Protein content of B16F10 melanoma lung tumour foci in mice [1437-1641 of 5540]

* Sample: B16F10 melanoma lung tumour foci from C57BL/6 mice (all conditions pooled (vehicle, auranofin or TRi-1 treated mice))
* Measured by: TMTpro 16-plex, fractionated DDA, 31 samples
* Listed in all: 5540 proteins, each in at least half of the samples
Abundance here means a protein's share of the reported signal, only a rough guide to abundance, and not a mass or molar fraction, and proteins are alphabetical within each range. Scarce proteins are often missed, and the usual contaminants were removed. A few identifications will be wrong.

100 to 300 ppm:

| gene | protein name |
| --- | --- |
| Aacs | Acetoacetyl-CoA synthetase |
| Abi1 | Abl interactor 1 |
| Acox1 | Peroxisomal acyl-coenzyme A oxidase 1 |
| Actg1 | Actin, cytoplasmic 2 |
| Add1 | Alpha-adducin |
| Ado | 2-aminoethanethiol dioxygenase |
| Adrm1 | Proteasomal ubiquitin receptor ADRM1 |
| Aimp2 | Aminoacyl tRNA synthase complex-interacting multifunctional protein 2 |
| Akap12 | A-kinase anchor protein 12 |
| Akr7a2 | Aflatoxin B1 aldehyde reductase member 2 |
| Alcam | CD166 antigen |
| Aldh7a1 | Alpha-aminoadipic semialdehyde dehydrogenase |
| Apex1 | DNA repair nuclease/redox regulator APEX1 |
| Apmap | Adipocyte plasma membrane-associated protein |
| Atp13a1 | Endoplasmic reticulum transmembrane helix translocase |
| Atp2a3 | Sarcoplasmic/endoplasmic reticulum calcium ATPase 3 |
| Atp5pf | ATP synthase peripheral stalk subunit F6, mitochondrial |
| Atrx | Transcriptional regulator ATRX |
| Atxn10 | Ataxin-10 |
| Birc6 | Dual E2 ubiquitin-conjugating enzyme/E3 ubiquitin-protein ligase BIRC6 |
| Bola2 | BolA-like protein 2 |
| Bst2 | Bone marrow stromal antigen 2 |
| Bub3 | Mitotic checkpoint protein BUB3 |
| Cadm1 | Cell adhesion molecule 1 |
| Camk2d | Calcium/calmodulin-dependent protein kinase type II subunit delta |
| Cars1 | Cysteine--tRNA ligase, cytoplasmic |
| Cast | Calpastatin |
| Ccar2 | Cell cycle and apoptosis regulator protein 2 |
| Ccdc47 | PAT complex subunit CCDC47 |
| Cd34 | Hematopoietic progenitor cell antigen CD34 |
| Cd93 | Complement component C1q receptor |
| Cdv3 | Protein CDV3 |
| Cers6 | Ceramide synthase 6 |
| Ckap5 | Cytoskeleton-associated protein 5 |
| Clasp1 | CLIP-associating protein 1 |
| Clint1 | Clathrin interactor 1 |
| Cope | Coatomer subunit epsilon |
| Csnk2b | Casein kinase II subunit beta |
| Cstf2 | Cleavage stimulation factor subunit 2 |
| Ctsc | Dipeptidyl peptidase 1 |
| Cul5 | Cullin-5 |
| Dazap1 | DAZ-associated protein 1 |
| Dcun1d1 | DCN1-like protein 1 |
| Ddx19a | ATP-dependent RNA helicase DDX19A |
| Ddx6 | Probable ATP-dependent RNA helicase DDX6 |
| Dis3 | Exosome complex exonuclease RRP44 |
| Dlg1 | Disks large homolog 1 |
| Dmxl1 | DmX-like protein 1 |
| Dpt | Dermatopontin |
| Dst | Dystonin |
| Dynll2 | Dynein light chain 2, cytoplasmic |
| Ech1 | Delta(3,5)-Delta(2,4)-dienoyl-CoA isomerase, mitochondrial |
| Edc4 | Enhancer of mRNA-decapping protein 4 |
| Efemp1 | EGF-containing fibulin-like extracellular matrix protein 1 |
| Eif3m | Eukaryotic translation initiation factor 3 subunit M |
| Eif5b | Eukaryotic translation initiation factor 5B |
| Emc2 | ER membrane protein complex subunit 2 |
| Eno3 | Beta-enolase |
| Enoph1 | Enolase-phosphatase E1 |
| Eps15l1 | Epidermal growth factor receptor substrate 15-like 1 |
| Epx | Eosinophil peroxidase |
| Erh | Enhancer of rudimentary homolog |
| Etf1 | Eukaryotic peptide chain release factor subunit 1 |
| Ewsr1 | RNA-binding protein EWS |
| F2 | Prothrombin |
| Fam162a | Protein FAM162A |
| Fkbp10 | Peptidyl-prolyl cis-trans isomerase FKBP10 |
| Flot1 | Flotillin-1 |
| Fnbp1 | Formin-binding protein 1 |
| Fyco1 | FYVE and coiled-coil domain-containing protein 1 |
| Gale | UDP-glucose 4-epimerase |
| Galk1 | Galactokinase |
| Galk2 | N-acetylgalactosamine kinase |
| Gda | Guanine deaminase |
| Gfm1 | Elongation factor G, mitochondrial |
| Gls | Glutaminase kidney isoform, mitochondrial |
| Gng12 | Guanine nucleotide-binding protein G(I)/G(S)/G(O) subunit gamma-12 |
| Golga2 | Golgin subfamily A member 2 |
| Gpd1l | Glycerol-3-phosphate dehydrogenase 1-like protein |
| Gsk3b | Glycogen synthase kinase-3 beta |
| H1-4 | Histone H1.4 |
| H2-L | H-2 class I histocompatibility antigen, L-D alpha chain |
| H2az2/H2az1 | Histone H2A.V |
| H2bc26/H2bu2 | Histone H2B type 3-B |
| Hdgfl2 | Hepatoma-derived growth factor-related protein 2 |
| Hectd1 | E3 ubiquitin-protein ligase HECTD1 |
| Hgs | Hepatocyte growth factor-regulated tyrosine kinase substrate |
| Hibadh | 3-hydroxyisobutyrate dehydrogenase, mitochondrial |
| Hmgcl | Hydroxymethylglutaryl-CoA lyase, mitochondrial |
| Hnrnpul1 | Heterogeneous nuclear ribonucleoprotein U-like protein 1 |
| Hpgd | 15-hydroxyprostaglandin dehydrogenase [NAD(+)] |
| Hsd17b11 | Estradiol 17-beta-dehydrogenase 11 |
| Htatip2 | Protein HTATIP2 |
| Igfbp7 | Insulin-like growth factor-binding protein 7 |
| Ipo7 | Importin-7 |
| Isg15 | Ubiquitin-like protein ISG15 |
| Itga5 | Integrin alpha-5 |
| Lamtor1 | Ragulator complex protein LAMTOR1 |
| Lemd2 | LEM domain-containing protein 2 |
| Lims2 | LIM and senescent cell antigen-like-containing domain protein 2 |
| Lin7c | Protein lin-7 homolog C |
| Lipa | Lysosomal acid lipase/cholesteryl ester hydrolase |
| Ltbp4 | Latent-transforming growth factor beta-binding protein 4 |
| Mad2l1 | Mitotic spindle assembly checkpoint protein MAD2A |
| Magt1 | Dolichyl-diphosphooligosaccharide--protein glycosyltransferase subunit MAGT1 |
| Manba | Beta-mannosidase |
| Mapkapk2 | MAP kinase-activated protein kinase 2 |
| Mrc2 | C-type mannose receptor 2 |
| Msh2 | DNA mismatch repair protein Msh2 |
| Mtor | Serine/threonine-protein kinase mTOR |
| Mug1 | Murinoglobulin-1 |
| Myl9 | Myosin regulatory light polypeptide 9 |
| Myo1e | Unconventional myosin-Ie |
| Naga | Alpha-N-acetylgalactosaminidase |
| Nap1l4 | Nucleosome assembly protein 1-like 4 |
| Nasp | Nuclear autoantigenic sperm protein |
| Ncstn | Nicastrin |
| Ndufa5 | NADH dehydrogenase [ubiquinone] 1 alpha subcomplex subunit 5 |
| Ndufa7 | NADH dehydrogenase [ubiquinone] 1 alpha subcomplex subunit 7 |
| Ndufb10 | NADH dehydrogenase [ubiquinone] 1 beta subcomplex subunit 10 |
| Ndufs3 | NADH dehydrogenase [ubiquinone] iron-sulfur protein 3, mitochondrial |
| Ndufs7 | NADH dehydrogenase [ubiquinone] iron-sulfur protein 7, mitochondrial |
| Necap2 | Adaptin ear-binding coat-associated protein 2 |
| Nipsnap1 | Protein NipSnap homolog 1 |
| Nipsnap2 | Protein NipSnap homolog 2 |
| Nit1 | Deaminated glutathione amidase |
| Nploc4 | Nuclear protein localization protein 4 homolog |
| Nrp1 | Neuropilin-1 |
| Nt5c3a | Cytosolic 5'-nucleotidase 3A |
| Nt5c3b | 7-methylguanosine phosphate-specific 5'-nucleotidase |
| Nt5e | 5'-nucleotidase |
| Nudt21 | Cleavage and polyadenylation specificity factor subunit 5 |
| Nudt9 | ADP-ribose pyrophosphatase, mitochondrial |
| Nup155 | Nuclear pore complex protein Nup155 |
| Nup98 | Nuclear pore complex protein Nup98-Nup96 |
| Nutf2 | Nuclear transport factor 2 |
| Ogt | UDP-N-acetylglucosamine--peptide N-acetylglucosaminyltransferase 110 kDa subunit |
| Osbp | Oxysterol-binding protein 1 |
| Oxsr1 | Serine/threonine-protein kinase OSR1 |
| Parp9 | Protein mono-ADP-ribosyltransferase PARP9 |
| Pdap1 | 28 kDa heat- and acid-stable phosphoprotein |
| Pfkm | ATP-dependent 6-phosphofructokinase, muscle type |
| Picalm | Phosphatidylinositol-binding clathrin assembly protein |
| Plod1 | Procollagen-lysine,2-oxoglutarate 5-dioxygenase 1 |
| Pnn | Pinin |
| Polr2b | DNA-directed RNA polymerase II subunit RPB2 |
| Polrmt | DNA-directed RNA polymerase, mitochondrial |
| Ppa2 | Inorganic pyrophosphatase 2, mitochondrial |
| Ppfibp1 | Liprin-beta-1 |
| Prkg1 | cGMP-dependent protein kinase 1 |
| Prph | Peripherin |
| Prpsap2 | Phosphoribosyl pyrophosphate synthase-associated protein 2 |
| Prrc2c | Protein PRRC2C |
| Psat1 | Phosphoserine aminotransferase |
| Psmb4 | Proteasome subunit beta type-4 |
| Ptgs1 | Prostaglandin G/H synthase 1 |
| Ptma | Prothymosin alpha |
| Ptpn23 | Tyrosine-protein phosphatase non-receptor type 23 |
| Rab12 | Ras-related protein Rab-12 |
| Rbm8a | RNA-binding protein 8A |
| Rcn2 | Reticulocalbin-2 |
| Rhoa | Transforming protein RhoA |
| Rpa2 | Replication protein A 32 kDa subunit |
| Rpl22 | Large ribosomal subunit protein eL22 |
| Rps28 | Small ribosomal subunit protein eS28 |
| Rragc | Ras-related GTP-binding protein C |
| Rras2 | Ras-related protein R-Ras2 |
| RtcA | RNA 3'-terminal phosphate cyclase |
| Safb | Scaffold attachment factor B1 |
| Sarnp | SAP domain-containing ribonucleoprotein |
| Sart3 | Spliceosome associated factor 3, U4/U6 recycling protein |
| Scamp3 | Secretory carrier-associated membrane protein 3 |
| Sdf2l1 | Stromal cell-derived factor 2-like protein 1 |
| Sec11a | Signal peptidase complex catalytic subunit SEC11A |
| Sec61b | Protein transport protein Sec61 subunit beta |
| Sf3a1 | Splicing factor 3A subunit 1 |
| Sh3gl1 | Endophilin-A2 |
| Shank3 | SH3 and multiple ankyrin repeat domains protein 3 |
| Skic8 | Superkiller complex protein 8 |
| Slc12a7 | Solute carrier family 12 member 7 |
| Smarca4 | SWI/SNF-related matrix-associated actin-dependent regulator of chromatin subfamily A member 4 |
| Smarcc1 | SWI/SNF complex subunit SMARCC1 |
| Snx3 | Sorting nexin-3 |
| Snx9 | Sorting nexin-9 |
| Sparc | SPARC |
| Spcs2 | Signal peptidase complex subunit 2 |
| Srrm2 | Serine/arginine repetitive matrix protein 2 |
| Thumpd1 | THUMP domain-containing protein 1 |
| Tmem109 | Voltage-gated monoatomic cation channel TMEM109 |
| Tmod1 | Tropomodulin-1 |
| Tnpo3 | Transportin-3 |
| Tor1aip1 | Torsin-1A-interacting protein 1 |
| Tpd52l2 | Tumor protein D54 |
| Tra2a | Transformer-2 protein homolog alpha |
| Trappc3 | Trafficking protein particle complex subunit 3 |
| Trip12 | E3 ubiquitin-protein ligase TRIP12 |
| Tspan8 | Tetraspanin-8 |
| Txndc12 | Thioredoxin domain-containing protein 12 |
| Uba6 | Ubiquitin-like modifier-activating enzyme 6 |
| Ubtf | Nucleolar transcription factor 1 |
| Ubxn4 | UBX domain-containing protein 4 |
| Ugdh | UDP-glucose 6-dehydrogenase |
| Usp14 | Ubiquitin carboxyl-terminal hydrolase 14 |
| Wasf2 | Actin-binding protein WASF2 |
| Wbp2 | WW domain-binding protein 2 |